## BT_4556 – NfeD domain-containing protein in Bacteroides thetaiotaomicron

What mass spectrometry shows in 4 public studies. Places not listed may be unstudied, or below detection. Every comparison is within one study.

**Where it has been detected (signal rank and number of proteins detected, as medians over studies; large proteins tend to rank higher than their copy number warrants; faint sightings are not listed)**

cultured cells  rank 910 of 2000 (3 studies, 680 to 1200)
cultured cells (Bacteroides thetaiotaomicron with Agathobacter rectalis)  rank 1400 of 2000 (1 study)

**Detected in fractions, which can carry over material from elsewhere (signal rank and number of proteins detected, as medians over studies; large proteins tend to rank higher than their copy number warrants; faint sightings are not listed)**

cultured cells, membranes  rank 610 of 3200 (1 study)

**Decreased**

rokA deletion in ppGpp0 background vs ppGpp0 alone, in whole cells of Bacteroides thetaiotaomicron VPI-5482: 1.7-fold (n=6)